== Putative hydrolase (PA14_72430) in Pseudomonas aeruginosa [A0A0H2ZJS6] ==

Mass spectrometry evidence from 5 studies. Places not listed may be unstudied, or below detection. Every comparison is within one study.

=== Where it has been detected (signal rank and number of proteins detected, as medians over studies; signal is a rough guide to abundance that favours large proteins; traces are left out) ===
• cultured cells  no. 1500 of 2700 (4 studies, 1500 to 1700)

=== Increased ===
• Pseudomonas aeruginosa PA14 liquid cultures | 6 h vs 1 h of growth | 1.6-fold (n=4)

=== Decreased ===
• Pseudomonas aeruginosa UCBPP-PA14 cells in MOPS minimal medium | nutrient-replete growth vs 48 h nitrogen starvation | 4.4-fold (n=4)